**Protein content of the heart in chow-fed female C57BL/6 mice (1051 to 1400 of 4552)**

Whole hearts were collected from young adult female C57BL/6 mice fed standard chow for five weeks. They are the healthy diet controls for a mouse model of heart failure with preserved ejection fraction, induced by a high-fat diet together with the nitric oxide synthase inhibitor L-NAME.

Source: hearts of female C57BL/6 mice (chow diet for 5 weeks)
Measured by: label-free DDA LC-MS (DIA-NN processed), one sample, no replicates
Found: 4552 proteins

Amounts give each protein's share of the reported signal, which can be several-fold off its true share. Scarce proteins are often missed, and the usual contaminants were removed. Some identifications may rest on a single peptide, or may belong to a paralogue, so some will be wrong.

rank	gene	amount (ppm)
1051	Epb41	8.7
1052	Ciapin1	8.7
1053	Uroc1	8.6
1054	Gmpr	8.5
1055	Atp1b3	8.5
1056	Pfdn2	8.5
1057	Dffa	8.5
1058	Rpl23a	8.5
1059	Oxsm	8.5
1060	Rac1	8.4
1061	Mthfd1	8.4
1062	Nherf2	8.4
1063	Gnas	8.4
1064	Blvra	8.3
1065	Glg1	8.3
1066	Psmc2	8.2
1067	Strap	8.2
1068	Trip10	8.2
1069	Cst3	8.2
1070	Rps20	8.2
1071	Cand1	8.2
1072	Pls3	8.2
1073	Lcp1	8.1
1074	Cyb5b	8.1
1075	Psmd9	8.1
1076	Cops4	8.1
1077	Rpl10a	8.1
1078	Actr2	8.1
1079	Cfi	8.1
1080	Fundc2	8.1
1081	Hmgn2	8
1082	Prkar2a	8
1083	Rtn3	8
1084	Pdp1	8
1085	Fis1	8
1086	Acy3	8
1087	Marcks	8
1088	Rps6	7.9
1089	Limch1	7.9
1090	Vbp1	7.9
1091	Mecp2	7.9
1092	Acyp1	7.9
1093	Flnb	7.8
1094	Lyrm4	7.8
1095	Ddx17/Ddx5	7.8
1096	Camk2d	7.8
1097	Col5a1	7.8
1098	Arf5/Arf1/Arf3	7.7
1099	Nit1	7.7
1100	Hccs	7.7
1101	Inhca	7.6
1102	Banf1	7.6
1103	Edf1	7.6
1104	Arl6ip5	7.6
1105	Eif5	7.6
1106	Chchd7	7.6
1107	Chp1	7.6
1108	Fn1	7.6
1109	Gpd2	7.6
1110	Acy1	7.5
1111	Fasn	7.5
1112	Eftud2/Eef2	7.5
1113	Psma7	7.5
1114	Oxld1	7.5
1115	Nup85	7.5
1116	Ltf	7.5
1117	Nudt2	7.4
1118	Eif2s1	7.4
1119	Rps13	7.4
1120	Tmem65	7.4
1121	Sfpq	7.4
1122	Tpp2	7.4
1123	Mtfr1l	7.4
1124	Slc25a42	7.3
1125	Gys1	7.3
1126	Pm20d2	7.3
1127	Efhd2	7.3
1128	Septin7	7.2
1129	Hmgb2/Hmgb1	7.2
1130	Ndufa1	7.2
1131	Sgta	7.1
1132	Ranbp1	7.1
1133	Hspa4l	7.1
1134	Adh1	7.1
1135	Mtx1	7.1
1136	Psmb4	7.1
1137	Ddb1	7.1
1138	Ahsa1	7
1139	Rplp0	7
1140	Pam16	7
1141	Cpox	7
1142	Uqcc2	7
1143	Dusp3	7
1144	Tlr13	7
1145	Ppm1b	7
1146	Ldhd	6.9
1147	Psma3	6.9
1148	Eif1b/Eif1	6.9
1149	Parvb	6.9
1150	Lypla2	6.9
1151	Map7d1	6.8
1152	Sco1	6.7
1153	Stx12	6.6
1154	Hnrnph1	6.6
1155	Abce1	6.6
1156	Rps15	6.6
1157	Fetub	6.6
1158	Cse1l	6.6
1159	Vps29	6.5
1160	Dsc2	6.5
1161	Tma7	6.5
1162	Emd	6.4
1163	Palld	6.4
1164	Anp32b	6.4
1165	Pafah1b1	6.4
1166	Rps8	6.4
1167	Ogn	6.3
1168	Rpl26	6.3
1169	Dmac2l	6.3
1170	Cmpk2	6.3
1171	Ppp2r5a	6.3
1172	Rpl11	6.3
1173	Arpc5l	6.2
1174	Mrpl40	6.2
1175	Aprt	6.2
1176	Acsf3	6.2
1177	Sars1	6.2
1178	Ighg2a/Ighg	6.2
1179	Mrps22	6.1
1180	Rab14	6.1
1181	Speg	6.1
1182	Fbp2	6.1
1183	Cox20	6.1
1184	Nap1l1	6.1
1185	Ubl4a	6.1
1186	Sncg	6.1
1187	Metap2	6
1188	Atp6v1a	6
1189	Bag6	6
1190	Rpl27a	6
1191	Echdc1	6
1192	Zyx	6
1193	Cisd2	6
1194	Ddx3y/Ddx3x/D1Pas1	6
1195	Txnrd1	6
1196	Psmd6	5.9
1197	Snap23	5.9
1198	Get3	5.9
1199	Prkcsh	5.9
1200	Stom	5.9
1201	Impa1	5.9
1202	Anp32e	5.9
1203	Rab18	5.8
1204	Rras	5.8
1205	Thop1	5.8
1206	Nudt7	5.8
1207	Sh3kbp1	5.8
1208	Psmd1	5.8
1209	Cd93	5.8
1210	Mavs	5.7
1211	Matr3	5.7
1212	Ppp1r2	5.7
1213	Rtn4	5.7
1214	Rps7	5.7
1215	Tnks1bp1	5.7
1216	Cars2	5.6
1217	Apeh	5.6
1218	Rack1	5.6
1219	Fah	5.6
1220	Clint1	5.6
1221	Psmd4	5.6
1222	Pyurf	5.5
1223	Scrn2	5.5
1224	Acot9/Acot10	5.5
1225	Srsf3	5.5
1226	Ddx1	5.5
1227	Pdia4	5.5
1228	Grsf1	5.5
1229	Yars1	5.4
1230	Ccdc124	5.4
1231	CEFIP	5.4
1232	Txndc12	5.4
1233	Cryz	5.4
1234	Cdc37	5.4
1235	Hars1	5.4
1236	Ssr1	5.4
1237	Btf3	5.4
1238	Psmc5	5.3
1239	Dnajb4	5.3
1240	Kif5b	5.3
1241	Ank2	5.3
1242	mt-Nd3	5.3
1243	Blmh	5.3
1244	Bag2	5.2
1245	F13a1	5.2
1246	Cygb	5.2
1247	Rpn1	5.2
1248	Rbpms	5.1
1249	Fdxr	5.1
1250	Sh3bgrl3	5.1
1251	Rps14	5.1
1252	Akap1	5.1
1253	Psmd7	5.1
1254	Denr	5.1
1255	Rps5	5.1
1256	Tardbp	5
1257	Grb2	5
1258	Lamc3/Lamc1	5
1259	Eml2	5
1260	Pkia	5
1261	Iba57	5
1262	Gstt1	4.9
1263	Eif4a2	4.9
1264	Hspa1b/Hspa1a/Hspa1l	4.9
1265	Abhd14b	4.9
1266	Rpl5	4.9
1267	Snx3	4.9
1268	Aamdc	4.9
1269	Erp29	4.9
1270	Pea15	4.9
1271	Rbmx/Rbmxl1	4.8
1272	Dnaaf1	4.8
1273	Gnb1	4.8
1274	Pin1	4.8
1275	Aqp1	4.8
1276	Cd47	4.8
1277	Tnnc2/Calm2/Calm1/…	4.8
1278	Rpl18	4.8
1279	Pcyt1a	4.8
1280	Entpd1	4.8
1281	Macroh2a1	4.8
1282	Coa6	4.8
1283	Rab6b/Rab6a	4.8
1284	Ndufaf7	4.7
1285	Gnb2/Gnb1	4.7
1286	Pfkp/Pfkl/Pfkm	4.7
1287	Iah1	4.7
1288	Mcam	4.7
1289	Drp2/Dmd	4.7
1290	A2m/Pzp	4.7
1291	Memo1	4.7
1292	Eif3c	4.7
1293	Nt5c2	4.6
1294	Lrrc59	4.6
1295	Mycbp	4.6
1296	Kars1	4.6
1297	Pnpo	4.6
1298	Psmd13	4.6
1299	Rpl15	4.6
1300	Emilin1	4.5
1301	Rpl7a	4.5
1302	Psma6	4.5
1303	Flad1	4.5
1304	Cnpy2	4.5
1305	Cops8	4.5
1306	Gmps	4.5
1307	Slc2a4	4.5
1308	Mfn1	4.5
1309	Ctnna3	4.5
1310	Tppp	4.5
1311	Ca3	4.5
1312	Oplah	4.5
1313	Kank3	4.5
1314	Sh3glb1	4.5
1315	Trim63/Trim54	4.5
1316	Set	4.5
1317	Hdlbp	4.4
1318	Afdn	4.4
1319	Dbnl	4.4
1320	Hnrnpc	4.4
1321	Mrpl41	4.4
1322	Stx7	4.4
1323	Snx2	4.4
1324	Cap2	4.4
1325	Palm	4.4
1326	Snca	4.4
1327	Chchd6	4.3
1328	Rbbp4/Rbbp7	4.3
1329	Mapre2	4.3
1330	Sh3bgrl	4.3
1331	Aldh1a1	4.3
1332	Rbm3	4.3
1333	Tmsb4x	4.3
1334	Trim54	4.3
1335	Taf6l	4.3
1336	Thy1	4.3
1337	Rab21	4.3
1338	Tbcb	4.3
1339	Abracl	4.3
1340	Dnaja4	4.3
1341	G0s2	4.2
1342	Cops3	4.2
1343	Pycard	4.2
1344	Rpl8	4.2
1345	Napg	4.2
1346	Sdhaf4	4.2
1347	Rps15a	4.2
1348	Fkbp2	4.2
1349	Lamtor5	4.2
1350	Cystm1	4.1
1351	Dysf	4.1
1352	Rpl10l/Rpl10	4.1
1353	Anxa11	4.1
1354	Hmbs	4.1
1355	Pgrmc2	4.1
1356	Agk	4.1
1357	Gstm6	4.1
1358	Septin2	4.1
1359	Ddx39b/Ddx39a	4.1
1360	Mmaa	4.1
1361	Mapre1	4.1
1362	Sspn	4
1363	Pfdn1	4
1364	Mrpl37	4
1365	Ppp1cb	4
1366	Eif4e	4
1367	Pfdn5	4
1368	Pcbp2	4
1369	Ubqln1	4
1370	Rps17	4
1371	Mtpn	4
1372	Nenf	4
1373	Plin2	4
1374	Qki	4
1375	Hnrnpf	4
1376	Tmem143	3.9
1377	Tmx4	3.9
1378	Hspa12b	3.9
1379	Tpp1	3.9
1380	Acot7	3.9
1381	Trappc3	3.9
1382	Sms	3.9
1383	Arpc4	3.9
1384	Aldh1b1	3.9
1385	Mrps34	3.9
1386	Akr1e2	3.9
1387	Cab39	3.9
1388	Rars1	3.9
1389	Nyx	3.8
1390	Ctnnd1	3.8
1391	Qars1	3.8
1392	Eps15l1	3.8
1393	Chchd4	3.8
1394	Galk1	3.8
1395	Psmb5	3.8
1396	Mtap	3.8
1397	Psmd3	3.8
1398	Ddx5	3.8
1399	Manf	3.7
1400	Parva	3.7